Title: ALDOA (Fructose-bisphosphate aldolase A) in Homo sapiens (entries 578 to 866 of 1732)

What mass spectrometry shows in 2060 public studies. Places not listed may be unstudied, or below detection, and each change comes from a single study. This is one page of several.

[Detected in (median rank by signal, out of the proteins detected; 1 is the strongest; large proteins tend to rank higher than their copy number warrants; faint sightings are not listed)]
• oral squamous cell carcinoma; rank 64 of 4600 (1 study)
• colon submucosa/wall; rank 52 of 3000 (1 study)
• BT12 cells; rank 46 of 2400 (1 study)
• astrocytes; rank 60 of 4000 (3 studies, 41 to 140)
• left atrial appendage; rank 45 of 2200 (1 study)
• colorectal adenoma; rank 70 of 5200 (2 studies, 54 to 85)
• HEK293T cells (Homo sapiens with Severe acute respiratory syndrome coronavirus 2); rank 70 of 5200 (1 study)
• MEL202 R625G-DEG cells; rank 86 of 7900 (1 study)
• left ventricle myocardium; rank 50 of 2700 (3 studies, 46 to 110)
• cancer-associated fibroblasts; rank 80 of 6700 (2 studies, 55 to 100)
• MKN45 cells; rank 48 of 2400 (1 study)
• iPSC-derived neurons; rank 80 of 6800 (6 studies, 37 to 200)
• thrombus; rank 41 of 1800 (2 studies, 27 to 55)
• medulloblastoma tumor; rank 89 of 8300 (1 study)
• fibroblasts; rank 74 of 5700 (6 studies, 24 to 150)
• 3D bone model; rank 57 of 3300 (1 study)
• skin-derived mast cells; rank 63 of 4100 (1 study)
• MDA-MB-468 cells; rank 74 of 5600 (5 studies, 39 to 240)
• stratum corneum; rank 59 of 3500 (1 study)
• urinary bladder; rank 55 of 3100 (2 studies, 27 to 83)
• temporal cortex; rank 69 of 4800 (2 studies, 58 to 80)
• CD34+ bone marrow cells; rank 64 of 4100 (1 study)
• HCT-15 cells; rank 77 of 5900 (2 studies, 42 to 110)
• WM989-A6-G3 cells; rank 17 of 280 (1 study)
• NB1 cells; rank 92 of 8300 (2 studies, 40 to 140)
• NCM460 cells; rank 37 of 1300 (1 study)
• SK-N-SH cells; rank 58 of 3300 (1 study)
• colon mucosa; rank 62 of 3700 (4 studies, 43 to 73)
• Tig120 fibroblasts; rank 60 of 3500 (1 study)
• neural stem cells; rank 94 of 8400 (2 studies, 69 to 120)
• bladder cancer cell lines; rank 72 of 4900 (1 study)
• skeletal muscle myotubes; rank 60 of 3400 (2 studies, 30 to 91)
• pancreatic islets; rank 71 of 4700 (3 studies, 71 to 130)
• medulloblastoma; rank 92 of 7700 (2 studies, 81 to 100)
• thyroid gland; rank 66 of 4000 (3 studies, 62 to 67)
• peripheral blood leukemia cells; rank 79 of 5600 (3 studies, 66 to 87)
• visceral adipose tissue; rank 50 of 2300 (3 studies, 21 to 60)
• MDA-MB-436 cells; rank 43 of 1600 (1 study)
• gastric tumor tissue; rank 41 of 1500 (1 study)
• mature scar; rank 40 of 1400 (1 study)
• melanoma tumor; rank 56 of 2700 (1 study)
• colon; rank 54 of 2500 (10 studies, middle half 41 to 63)
• bone marrow reticulocytes; rank 45 of 1700 (1 study)
• telencephalic organoids; rank 83 of 5900 (1 study)
• BT-20 cells; rank 84 of 6000 (2 studies, 79 to 89)
• adipose-derived stem cells; rank 60 of 3100 (1 study)
• bone marrow stromal stem cells; rank 66 of 3700 (1 study)
• HFFF2 cells; rank 89 of 6700 (1 study)
• HSMM-C3 cells; rank 70 of 4100 (1 study)
• upper respiratory tract swabs (Homo sapiens with Severe acute respiratory syndrome coronavirus 2); rank 38 of 1200 (1 study)
• SW1710 cells; rank 55 of 2500 (1 study)
• UM-UC-3 cells; rank 70 of 4100 (2 studies, 61 to 80)
• cardiac microtissue; rank 63 of 3300 (1 study)
• HCC38 cells; rank 34 of 960 (1 study)
• uterine fluid; rank 54 of 2400 (1 study)
• induced hepatocytes; rank 85 of 5900 (1 study)
• LUHMES cells; rank 77 of 4700 (2 studies, 29 to 120)
• amnion; rank 52 of 2100 (1 study)
• Burkitt lymphoma tumor; rank 79 of 4900 (1 study)
• SH-SY5Y cells; rank 96 of 7100 (15 studies, middle half 55 to 160)
• osteosarcoma cells; rank 96 of 7100 (1 study)
• Expi293F cells; rank 67 of 3400 (1 study)
• neutrophils; rank 62 of 2900 (5 studies, 34 to 89)
• germinal vesicle oocytes; rank 90 of 6000 (1 study)
• iPSC-derived microglia; rank 80 of 4800 (4 studies, 75 to 99)
• D283 Med cells; rank 110 of 9600 (1 study)
• pancreatic duct-like organoids; rank 84 of 5200 (2 studies, 63 to 100)
• iPSC-derived macrophages; rank 79 of 4500 (4 studies, 24 to 100)
• subcutaneous adipose tissue; rank 66 of 3100 (4 studies, 14 to 230)
• infrarenal aorta; rank 57 of 2300 (1 study)
• induced neurons; rank 91 of 5900 (5 studies, 47 to 190)
• stem cell-derived cerebral organoids; rank 90 of 5600 (1 study)
• pelvis; rank 89 of 5400 (1 study)
• nasal secretions; rank 45 of 1400 (1 study)
• kidney organoids; rank 75 of 3800 (2 studies, 59 to 91)
• osteoblasts; rank 100 of 7100 (1 study)
• reticulocytes; rank 42 of 1200 (1 study)
• THP-1 cells (Homo sapiens with Mycobacterium marinum); rank 69 of 3100 (1 study)
• iPSC-derived cortical neurons; rank 92 of 5500 (2 studies, 88 to 97)
• menstrual blood-derived mesenchymal stem cells; rank 45 of 1300 (1 study)
• iPSC-derived skeletal muscle cells; rank 43 of 1200 (1 study)
• esophagus; rank 66 of 2800 (6 studies, 40 to 130)
• LM2 cells; rank 110 of 7400 (1 study)
• SUIT-2.028 cells; rank 53 of 1700 (1 study)
• THP-1 macrophages (Homo sapiens with Vaccinia virus); rank 110 of 7200 (1 study)
• SF188 cells; rank 67 of 2800 (1 study)
• IMR-32 cells; rank 72 of 3200 (1 study)
• colorectal cancer organoids; rank 87 of 4600 (4 studies, 33 to 340)
• iPSC-derived neural stem cells; rank 50 of 1500 (1 study)
• SK-MEL-28 cells; rank 110 of 7000 (2 studies, 24 to 190)
• MRC-5 cells (Homo sapiens with Simian adenovirus Y25 with Severe acute respiratory syndrome coronavirus 2); rank 100 of 5900 (1 study)
• BJ fibroblasts; rank 65 of 2500 (1 study)
• BPH1 cells; rank 52 of 1600 (1 study)
• gingival crevicular fluid; rank 39 of 880 (1 study)
• A549 cells (Homo sapiens with Simian adenovirus Y25 with Severe acute respiratory syndrome coronavirus 2); rank 100 of 6400 (1 study)
• embryonic stem cells; rank 110 of 7100 (6 studies, 39 to 170)
• red blood cells; rank 29 of 490 (9 studies, middle half 26 to 32)
• pleura; rank 98 of 5500 (1 study)
• LGG275 astrocytoma cells; rank 96 of 5300 (1 study)
• pancreatic tumor; rank 67 of 2600 (3 studies, 36 to 160)
• dermal microvascular endothelial cells; rank 110 of 6700 (2 studies, 98 to 120)
• 2-cell embryo; rank 100 of 6100 (1 study)
• Caki-1 cells; rank 56 of 1700 (2 studies, 37 to 75)
• HLE-B3 cells; rank 92 of 4600 (1 study)
• AML blasts; rank 100 of 5800 (2 studies, 62 to 140)
• lung; rank 72 of 2900 (8 studies, middle half 28 to 90)
• giant cell tumor of bone cells; rank 110 of 7000 (1 study)
• KM12 cells; rank 100 of 5500 (2 studies, 12 to 190)
• aortic smooth muscle cells; rank 100 of 5300 (1 study)
• Mast97 cells; rank 130 of 8700 (1 study)
• HepaRG cells; rank 65 of 2200 (3 studies, 48 to 100)
• lung alveoli; rank 57 of 1700 (1 study)
• MAST109 cells; rank 130 of 8700 (1 study)
• gingival epithelial cells; rank 47 of 1100 (1 study)
• pluripotent stem cell-derived neurons; rank 89 of 4100 (1 study)
• KM12L4a cells; rank 100 of 5600 (1 study)
• pancreatic β-like cell spheroids; rank 68 of 2400 (1 study)
• tonsil; rank 84 of 3600 (2 studies, 74 to 94)
• CuFi-5 cells; rank 85 of 3700 (1 study)
• terminal ileum; rank 55 of 1500 (1 study)
• synovial membrane; rank 120 of 7000 (1 study)
• HFF cells infected with parasites (Toxoplasma gondii with Homo sapiens); rank 90 of 4000 (1 study)
• neural progenitor cells; rank 110 of 5700 (5 studies, 68 to 180)
• ocular surface; rank 57 of 1600 (1 study)
• prostate; rank 72 of 2500 (5 studies, 39 to 83)
• esophageal epithelium; rank 72 of 2500 (1 study)
• olfactory neuroepithelial cells; rank 78 of 2900 (1 study)
• prostate cancer cells; rank 97 of 4500 (4 studies, 46 to 620)
• astrocytes (Homo sapiens with Severe acute respiratory syndrome coronavirus 2); rank 110 of 5600 (1 study)
• bronchoalveolar lavage fluid; rank 62 of 1800 (5 studies, 52 to 200)
• ReN-derived astrocytes; rank 70 of 2300 (1 study)
• exocrine pancreas parenchyma; rank 72 of 2500 (1 study)
• SNU-C5 cells (Homo sapiens with Escherichia coli); rank 140 of 9100 (1 study)
• iPSC-derived neural stem cells (Homo sapiens with Dengue virus); rank 57 of 1500 (1 study)
• peripheral blood AML blasts; rank 110 of 5500 (1 study)
• MDA-MB-231-LM2 cells; rank 110 of 5600 (1 study)
• OV231 cells; rank 130 of 7200 (1 study)
• MSTO-211H spheroids; rank 29 of 360 (1 study)
• iPSC-derived neural stem cells (Homo sapiens with Zika virus); rank 59 of 1500 (1 study)
• air-liquid interface bronchial epithelial cultures (Homo sapiens with Rhinovirus C); rank 67 of 1900 (1 study)
• internal thoracic artery endothelial cells; rank 84 of 3000 (1 study)
• HFFF-TERT fibroblasts (Homo sapiens with human cytomegalovirus); rank 120 of 5800 (1 study)
• brain parenchyma; rank 37 of 570 (1 study)
• brain capillary; rank 31 of 390 (1 study)
• tear fluid and conjunctival cells; rank 52 of 1100 (1 study)
• neuroblastoma cells; rank 82 of 2700 (2 studies, 69 to 95)
• KYSE-270 cells; rank 140 of 8300 (1 study)
• honeycomb cyst airway; rank 95 of 3500 (1 study)
• MRC-5 cells; rank 95 of 3500 (3 studies, 45 to 120)
• KCNR cells; rank 150 of 8700 (1 study)
• OCI-AML2 cells; rank 120 of 5200 (2 studies, 16 to 220)
• rectal cancer; rank 100 of 4000 (1 study)
• differentiated neurons; rank 92 of 3200 (1 study)
• thoracic aorta; rank 130 of 6800 (1 study)
• RT-112 cells; rank 82 of 2600 (2 studies, 56 to 110)
• OMM2.3 cells; rank 95 of 3300 (1 study)
• circulating osteoprogenitor cells; rank 89 of 2900 (1 study)
• dermal interstitial fluid; rank 60 of 1300 (1 study)
• double-positive cells; rank 130 of 5800 (1 study)
• iPSC-derived cardioids; rank 120 of 4600 (1 study)
• C3A cells; rank 100 of 3400 (1 study)
• hepatic progenitor cells; rank 99 of 3400 (1 study)
• Hs 578T cells; rank 130 of 5600 (2 studies, 120 to 140)
• NUGC-4 cells; rank 83 of 2300 (1 study)
• VCaP cells; rank 140 of 6300 (2 studies, 110 to 170)
• stem cell-derived islets; rank 120 of 4700 (1 study)
• proximal tubular epithelial cells; rank 140 of 6400 (1 study)
• spinal cord; rank 50 of 820 (1 study)
• endometrium; rank 110 of 4000 (1 study)
• vertebra; rank 130 of 5700 (1 study)
• cartilage; rank 44 of 620 (1 study)
• pancreas; rank 110 of 3600 (6 studies, 97 to 170)
• cervical squamous cell carcinoma cells; rank 140 of 6300 (1 study)
• lung adenocarcinoma cells; rank 130 of 5600 (3 studies, 31 to 150)
• iPSC-derived astrocytes; rank 150 of 6800 (4 studies, 30 to 320)
• gingival crevicular fluid (Homo sapiens with microbial community); rank 90 of 2500 (1 study)
• SNU-C5 cells; rank 160 of 8000 (1 study)
• bronchoalveolar lavage fluid (Homo sapiens with Severe acute respiratory syndrome coronavirus 2); rank 49 of 720 (1 study)
• fibroblastic foci; rank 82 of 2000 (2 studies, 52 to 110)
• cerebral arteries; rank 38 of 430 (1 study)
• ileum; rank 110 of 3500 (1 study)
• pancreatic tumor stroma; rank 81 of 1900 (1 study)
• leukocytes; rank 55 of 880 (1 study)
• thyroid; rank 82 of 1900 (3 studies, 71 to 150)
• iPSC-derived podocytes; rank 110 of 3400 (1 study)
• HFFF-TERT fibroblasts (Homo sapiens with Human betaherpesvirus 5); rank 160 of 7000 (2 studies, 150 to 160)
• CHLA-266 cells; rank 98 of 2700 (1 study)
• skin tumor; rank 110 of 3500 (2 studies, 88 to 130)
• sonicate fluid; rank 81 of 1900 (2 studies, 63 to 99)
• gastric tumor tissue immune cells; rank 76 of 1600 (1 study)
• lung airway cells; rank 73 of 1500 (1 study)
• neurons; rank 140 of 5800 (1 study)
• vertebral bone marrow; rank 53 of 760 (1 study)
• teratoma; rank 110 of 3400 (1 study)
• gingiva; rank 73 of 1400 (1 study)
• small airway; rank 100 of 2600 (1 study)
• placenta; rank 78 of 1600 (3 studies, 39 to 160)
• SU.86.86 cells; rank 170 of 7900 (1 study)
• gastric tumor stroma; rank 77 of 1500 (1 study)
• C-33 A cells; rank 73 of 1400 (1 study)
• epithelium overlying fibroblastic foci; rank 100 of 2500 (1 study)
• tear fluid; rank 91 of 2100 (8 studies, middle half 60 to 140)
• astrocytes (Homo sapiens with Human immunodeficiency virus 1 with Severe acute respiratory syndrome coronavirus 2); rank 150 of 5600 (1 study)
• myospheres; rank 99 of 2500 (1 study)
• breast milk; rank 43 of 460 (1 study)
• iPSC-derived neuronal cells; rank 180 of 7600 (1 study)
• anus; rank 100 of 2600 (1 study)
• diffuse intrinsic pontine glioma cells; rank 100 of 2600 (1 study)
• jejunal enterocytes; rank 160 of 6200 (1 study)
• VM-Cub-1 cells; rank 100 of 2400 (1 study)
• lymph node; rank 92 of 2000 (1 study)
• kidney; rank 110 of 2700 (10 studies, middle half 94 to 180)
• B cells; rank 110 of 2900 (3 studies, 28 to 200)
• adrenal gland; rank 160 of 6300 (3 studies, 61 to 180)
• frontal lobe; rank 110 of 3000 (1 study)
• urothelial tumor cells; rank 130 of 3700 (1 study)
• epiretinal membrane; rank 71 of 1200 (1 study)
• kidney tubules; rank 150 of 5000 (1 study)
• HSC-6 cells; rank 120 of 3200 (1 study)
• cortical neurons; rank 99 of 2200 (1 study)
• aortic valve; rank 130 of 3800 (1 study)
• skull bone marrow; rank 140 of 4300 (1 study)
• meningioma; rank 71 of 1100 (3 studies, 39 to 110)
• ovary; rank 130 of 3600 (2 studies, 120 to 140)
• nasal mucosa; rank 110 of 2400 (2 studies, 49 to 170)
• carotid artery; rank 76 of 1200 (2 studies, 69 to 84)
• olfactory mucosa; rank 130 of 3300 (1 study)
• intestine; rank 110 of 2400 (2 studies, 79 to 140)
• meninges; rank 120 of 2800 (2 studies, 30 to 200)
• blood; rank 68 of 950 (3 studies, 53 to 160)
• placental villi (Homo sapiens with Zika virus); rank 130 of 3200 (1 study)
• skin; rank 94 of 1800 (16 studies, middle half 62 to 140)
• mural thrombus; rank 94 of 1700 (1 study)
• NCI-H660 cells; rank 220 of 9500 (1 study)
• saliva (microbial community with Homo sapiens); rank 76 of 1100 (1 study)
• metastatic pancreatic ductal adenocarcinoma tumor; rank 190 of 7000 (1 study)
• outer annulus fibrosus; rank 89 of 1500 (1 study)
• adrenal medulla; rank 110 of 2400 (1 study)
• embryoid bodies; rank 200 of 7200 (1 study)
• alveoli; rank 86 of 1400 (1 study)
• PEO1 cells; rank 180 of 6300 (1 study)
• cervix; rank 50 of 460 (1 study)
• blastocyst; rank 180 of 5800 (1 study)
• differentiated SH-SY5Y cells; rank 86 of 1300 (1 study)
• iPSC-derived neural cells; rank 220 of 8300 (1 study)
• oocytes; rank 100 of 1900 (1 study)
• mesangial cells; rank 200 of 6800 (1 study)
• glomerulus; rank 98 of 1600 (6 studies, 59 to 140)
• placental villi; rank 140 of 3200 (1 study)
• SiHa cells; rank 92 of 1400 (1 study)
• endothelial cells; rank 130 of 2700 (2 studies, 110 to 140)
• SCC-25 cells; rank 140 of 3300 (1 study)
• pelvis bone marrow; rank 180 of 5500 (1 study)
• skin dermal-epidermal junction; rank 75 of 920 (1 study)
• 1BR3-hTERT cells; rank 220 of 7400 (1 study)
• kidney tubulointerstitium; rank 210 of 6800 (1 study)
• glomeruli; rank 88 of 1200 (4 studies, 76 to 98)
• neural retina; rank 73 of 810 (1 study)
• urothelial tumoroids; rank 160 of 3800 (1 study)
• dental pulp; rank 76 of 870 (1 study)
• liver microtissues; rank 94 of 1300 (1 study)
• semen; rank 70 of 720 (1 study)
• breast; rank 130 of 2600 (5 studies, 55 to 190)
• ileal surface epithelium; rank 85 of 1100 (1 study)
• TIG-3 cells; rank 210 of 6700 (1 study)
• decidua; rank 120 of 1900 (1 study)
• dental plaque (microbial community with Homo sapiens); rank 130 of 2500 (1 study)
• sputum; rank 100 of 1400 (4 studies, 50 to 210)
• arterial media; rank 70 of 670 (1 study)
• testis; rank 170 of 3900 (2 studies, 110 to 230)
• carotid atherosclerotic plaque; rank 150 of 3000 (2 studies, 87 to 220)
• femoral artery; rank 170 of 3600 (1 study)
• sural nerve; rank 86 of 920 (1 study)
• buccal epithelial cells; rank 60 of 440 (1 study)
• kidney stone; rank 57 of 400 (1 study)
• glioblastoma stem cells; rank 160 of 2900 (2 studies, 12 to 300)
• sweat; rank 88 of 920 (2 studies, 85 to 91)
• coronary artery; rank 87 of 880 (1 study)
• jejunal mucosa; rank 240 of 6400 (1 study)
• dermis; rank 140 of 2300 (3 studies, 87 to 210)
• seminal vesicle; rank 130 of 1800 (1 study)
• RH36 cells; rank 200 of 4300 (1 study)
• exocrine pancreas; rank 230 of 5800 (2 studies, 190 to 270)
• cerebellar cortex; rank 100 of 1100 (2 studies, 47 to 160)
• medulla-derived Silk-Ovarioids; rank 74 of 580 (1 study)
• drain fluid; rank 120 of 1500 (1 study)
• epidermal keratinocytes; rank 170 of 2900 (3 studies, 38 to 180)
• iPSC-derived dopaminergic neurons; rank 300 of 8800 (1 study)
• subplate; rank 92 of 830 (1 study)